## Homo sapiens Putative nascent polypeptide-associated complex subunit alpha-like protein (NACA4P)

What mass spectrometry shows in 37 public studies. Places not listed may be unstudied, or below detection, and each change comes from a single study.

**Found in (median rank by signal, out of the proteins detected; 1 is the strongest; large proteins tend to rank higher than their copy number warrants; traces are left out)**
* aortic smooth muscle cells — #180 of 5300 (1 study)
* colorectal adenoma — #920 of 5200 (2 studies, 210 to 1600)
* BE(2)-C cells — #780 of 3500 (1 study)
* SK-MEL-147 cells — #1800 of 8000 (1 study)
* A431 cells — #1900 of 7900 (1 study)
* tumor-associated macrophages — #1500 of 4700 (2 studies, 1300 to 1700)
* C-33 A cells — #830 of 1400 (1 study)
* BLM cells — #2000 of 7700 (1 study)
* lung microvascular endothelial cells — #1600 of 4600 (1 study)
* pancreatic cancer cell lines — #1600 of 3500 (1 study)
* NCI-H1975 cells — #2400 of 7900 (1 study)
* myotubes — #2000 of 4800 (1 study)
* bone marrow plasma cells — #2000 of 3900 (1 study)
* SUM159PT cells — #2800 of 7200 (1 study)
* RCC4 cells — #2700 of 6300 (1 study)
* meibomian gland carcinoma cells — #2100 of 3800 (1 study)
* mature monocyte-derived dendritic cells (Homo sapiens with human herpesvirus 1) — #2400 of 3800 (1 study)
* MDA-MB-231 cells — #3600 of 7900 (2 studies, 1500 to 5700)
* A549 cells — #3500 of 7400 (5 studies, 1100 to 6500)
* LPS141 cells — #3500 of 6600 (1 study)
* PANC-1 cells — #4200 of 8400 (1 study)
* BT-549 cells — #3200 of 4800 (1 study)
* SK-MEL-2 cells — #3700 of 6600 (1 study)
* UM-UC-3 cells — #3400 of 5200 (1 study)
* NCI-H2030 cells — #4300 of 6200 (1 study)
* colon organoids — #4600 of 6800 (1 study)

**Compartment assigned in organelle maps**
* stress granule — HEK293 cells

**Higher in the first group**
* vemurafenib (24 h) vs untreated, in human A375 melanoma cells: 1.9x (n=3)
* IGF1 supplementation vs none, day 3 of differentiation, in primary human myotubes differentiated in culture from skeletal muscle myoblasts in serum-free medium: 2.5x (n=4)
* cisplatin-induced drug-resistant cells vs parental, in single human PC3 prostate cancer cells: 1.6x (n=72)
* signet ring carcinoma cells vs non-cancerous epithelial cells, in laser-microdissected cells from formalin-fixed prostate tissue of a patient with signet ring cell carcinoma: 2.8x (n=3)

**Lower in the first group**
* doxycycline-induced EWSR1-FLI1 knockdown vs untreated, in human EW-7 Ewing sarcoma cells with doxycycline-inducible EWSR1-FLI1 shRNA: 1.5x (n=3)
* MLN4924 vs DMSO in complete medium, in human HEK293T cells: 1.8x (n=4)
* day 2 vs day 0 of neuronal differentiation, in H9 human embryonic stem cells differentiating into induced neurons by NGN2 induction: 1.6x (n=2)
* day 4 vs day 0 of neuronal differentiation, in H9 human embryonic stem cells differentiating into induced neurons by NGN2 induction: 1.8x (n=2)
* day 6 vs day 0 of neuronal differentiation, in H9 human embryonic stem cells differentiating into induced neurons by NGN2 induction: 1.8x (n=2)
* day 8 vs day 0 of neuronal differentiation, in H9 human embryonic stem cells differentiating into induced neurons by NGN2 induction: 2.1x (n=2); this study has 2 more such comparisons
* doxycycline-induced EWSR1-FLI1 knockdown vs untreated, in human RD-ES Ewing sarcoma cells with doxycycline-inducible EWSR1-FLI1 shRNA: 1.6x (n=3)
* 2% DMSO vs N2B27 medium without DMSO, in human naive pluripotent stem cells differentiated in 2D culture toward trophectoderm: 1.6x

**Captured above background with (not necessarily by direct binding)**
* Kir2.1 Δ314-315 mutant BioID vs transmembrane control BioID, in BirA*-FLAG bait BioID streptavidin pull-downs from human Flp-In T-REx 293 cells: quantified only in Kir2.1 mutant (n=3)
* BioID2-LRRK2 pull-down vs BioID2 tag alone, in BioID2 streptavidin pull-downs from human HEK293T cells: 2.4x (n=9)